== PSME3 Proteasome activator complex subunit 3 in Gallus gallus [Q5F3J5] ==

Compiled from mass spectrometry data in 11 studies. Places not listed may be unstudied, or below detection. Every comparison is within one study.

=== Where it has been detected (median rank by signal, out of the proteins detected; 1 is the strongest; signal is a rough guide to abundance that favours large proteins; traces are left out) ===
midbrain	#410 of 5800 (1 study)
chondrogenic micromass culture	#530 of 5900 (1 study)
DF-1 cells	#400 of 2800 (1 study)
DT40 cells	#580 of 5100 (2 studies, 520 to 640)
DF-1 cells (Gallus gallus with Infectious bursal disease virus)	#470 of 2900 (1 study)
embryonic fibroblasts	#440 of 2300 (1 study)
brain	#1500 of 6300 (1 study)
liver	#1500 of 3300 (2 studies, 680 to 2400)
bursa of Fabricius (Gallus gallus with Reticuloendotheliosis virus)	#2400 of 5600 (1 study)

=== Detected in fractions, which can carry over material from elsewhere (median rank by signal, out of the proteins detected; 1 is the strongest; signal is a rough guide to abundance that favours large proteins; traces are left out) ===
DT40 cells, chromatin	#510 of 4200 (1 study)

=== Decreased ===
day 15 vs day 1 of chondrogenic culture, in chondrogenic micromass cultures from chicken embryonic limb bud chondroprogenitor cells: 10-fold (n=3)
day 6 vs day 1 of chondrogenic culture, in chondrogenic micromass cultures from chicken embryonic limb bud chondroprogenitor cells: 6.2-fold (n=3)

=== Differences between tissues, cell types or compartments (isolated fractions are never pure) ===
migrasomes (collagen) vs cell body, in Gallus gallus embryo cells: 2-fold lower (n=3)
migrasomes (trypsin) vs cell body, in Gallus gallus embryo cells: 2-fold lower (n=2)